PLEOSDRAFT_1069543 (ADK_lid domain-containing protein) in Pleurotus ostreatus

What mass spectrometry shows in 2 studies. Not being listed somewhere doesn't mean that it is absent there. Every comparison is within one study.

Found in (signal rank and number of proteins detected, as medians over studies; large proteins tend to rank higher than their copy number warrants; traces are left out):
cultured cells — no. 2100 of 3500 (2 studies, 1900 to 2300)

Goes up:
xylose only vs glucose only as carbon source — Pleurotus ostreatus mycelium grown in submerged culture — 1.6-fold (n=2)
30% glucose/70% xylose vs glucose only as carbon source — Pleurotus ostreatus mycelium grown in submerged culture — 1.6-fold (n=2)